**Xenopus tropicalis sec31b (HMG box-containing protein 4)**

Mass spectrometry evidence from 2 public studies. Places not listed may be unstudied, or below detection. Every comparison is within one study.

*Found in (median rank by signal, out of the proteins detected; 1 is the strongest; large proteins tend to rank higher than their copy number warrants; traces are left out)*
  toe tip	#1000 of 2300 (1 study)
  back skin	#990 of 2100 (1 study)
  toe tip with claw	#1000 of 2100 (1 study)
  embryo	#1100 of 1900 (1 study)